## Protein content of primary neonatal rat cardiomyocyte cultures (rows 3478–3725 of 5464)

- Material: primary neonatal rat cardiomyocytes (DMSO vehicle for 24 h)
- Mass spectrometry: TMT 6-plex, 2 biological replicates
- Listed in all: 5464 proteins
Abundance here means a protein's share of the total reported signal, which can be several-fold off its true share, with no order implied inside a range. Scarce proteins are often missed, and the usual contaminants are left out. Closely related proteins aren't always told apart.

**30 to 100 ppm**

- A1m
- Abhd18
- Acot11
- Acot8
- Afap1
- Ahcyl2
- Alg2
- Amacr
- Anapc1
- Anapc5
- Antxr1
- Apbb1ip
- Aplp2
- Apob
- Arf6
- Arfgef2
- Atg16l1
- Atp6v1d
- B3galtl
- Brix1
- C2cd2l
- Cbfb
- Cdc42ep4
- Cdkn1b
- Cds2
- CEFIP
- Coq8b
- Cox6a1
- Ctla2a
- Cwc15
- Ddx24
- Dhx58
- Dnajb2
- Ebna1bp2
- Epn2
- Fadd
- Foxred1
- Fxyd1
- Fyttd1
- G4
- Gcc1
- Gcsh
- Gdpd1
- Glmp
- Gnpat
- Golga1
- Golph3
- Gpsm1
- Gtf2e2
- H6pd
- Hacl1
- Hmga2
- Hpdl
- Htt
- Il6st
- Impa2
- Irf9
- Itfg1
- Kcnj5
- Kpna3
- Kras
- Lbr
- Lemd3
- LOC100910755
- LOC100911130
- Lpgat1
- Lrch3
- Mcrip1
- Mmaa
- Mphosph8
- Mrpl44
- Mrpl53
- Mrps24
- Mrps34
- Mt-nd4
- Mtfr1l
- Mtrr
- Naa10
- Naa38
- Ncapd2
- Ncor2
- Neb
- Nop14
- Ogfod3
- Osbpl6
- Palldl1
- Papss1
- Pes1
- Pex13
- Pfdn6
- Pias2
- Plekha2
- Plekha5
- Plekhf2
- Pln
- Plrg1
- Ppp1r14c
- Prkce
- Prkx
- Ptplad1
- Ptpn2
- Rab30
- Rab31
- Rab8b
- Rbm45
- RGD1306058
- RGD1307752
- RGD1309188
- Ripk3
- Rnf2
- Rplp1
- Rraga
- Rtf1
- Safb2
- Scfd2
- Sepn1
- Serpina1
- Sgcg
- Sik3
- Sirt3
- Skic8
- Slc16a3
- Slc38a2
- Smad2
- Snx30
- Spata5
- Ss18
- Sssca1
- Sts
- Stx4
- Stx6
- Sugp2
- Sulf2
- Sun1
- Svop
- Tbc1d5
- Tcirg1
- Tenc1
- Timm10
- Tmem106b
- Trak2
- Trappc2l
- Tubg1
- Ube2b
- Ubl5
- Ufm1
- Usp11
- Vps50
- Wipi2
- Xrcc6
- Xylb
- Ypel5
- Zc2hc1a

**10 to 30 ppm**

- A2m
- Aaas
- Abhd6
- Abracl
- Apaf1
- Arg1
- Armc8
- Armcx3
- Arvcf
- Card6
- Cc2d1a
- Cdk18
- Cfdp1
- Coa3
- Cox17
- Cox7a2
- Ctsf
- Ddrgk1
- Dis3
- Dtd1
- Dut
- Edc3
- Eps8
- Ergic3
- Esf1
- Fabp4
- Fam234a
- Fut11
- Golga7
- Gpr107
- Gria3
- Hcls1
- Hddc2
- Il1rap
- Ints9
- Irgq
- Jph1
- Katnb1
- Ldlrap1
- Lmtk2
- Lrrc57
- Lsr
- M0R9S1 – M0R9S1_RAT Uncharacterized protein
- M0RCH8 – M0RCH8_RAT Uncharacterized protein
- M0RCY8 – M0RCY8_RAT Uncharacterized protein
- Maea
- Mea1
- Mrpl32
- Mrps10
- Msra
- Myl11
- Myo5a
- Ncbp2
- Ncf1
- Ngly1
- Nif3l1
- Nkrf
- Ntpcr
- Nup37
- Paox
- Parm1
- Pde4d
- Pik3r4
- Plcb3
- Ppig
- Ppil4
- Ppm1f
- Ppp2r3a
- Prpf40b
- Ptges3l
- Rab11fip1
- Rabgap1l
- Rasal2
- Rbm8a
- Rbms2
- Rcor1
- RGD1563556
- RGD1564420
- Ripor1
- Rmdn3
- Rnmtl1
- Rpl10l
- Serpinh1
- Snrpd3
- Sympk
- Timmdc1
- Timp2
- Tmem109
- Trappc12
- Tsc22d1
- Unc45a
- Vipas39
- Vps41
- Vta1
- Ythdc1